**Polar metabolites (HILIC positive mode) in SUCLA2-mutant versus control human fibroblasts after low-serum culture**

Fibroblasts from patients with recessive SUCLA2 mutations, which impair the TCA-cycle enzyme succinyl-CoA ligase, were compared with fibroblasts from patients with other mitochondrial diseases. Both sets were held for five days in low-serum medium to stop proliferation before intracellular metabolites were extracted and measured by HILIC LC-MS in positive ion mode.

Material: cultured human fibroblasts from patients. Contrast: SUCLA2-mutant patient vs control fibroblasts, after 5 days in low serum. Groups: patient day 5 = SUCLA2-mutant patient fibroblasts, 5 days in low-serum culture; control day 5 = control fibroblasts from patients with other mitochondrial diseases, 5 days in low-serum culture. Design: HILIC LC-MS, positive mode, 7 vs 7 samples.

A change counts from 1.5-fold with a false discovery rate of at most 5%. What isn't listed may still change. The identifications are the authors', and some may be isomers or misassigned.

Of 128 compounds compared, none was higher and 1 lower in “patient day 5” than in “control day 5”.

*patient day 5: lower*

| Metabolite | Fold |
| --- | --- |
| CAR 5:1 | 3.1× |

A C5:1 acylcarnitine, most likely tiglyl- or methylcrotonylcarnitine from branched-chain amino acid breakdown, is lower in the SUCLA2 lines. The controls are themselves mitochondrial disease lines, so differences shared by mitochondrial disorders would not appear.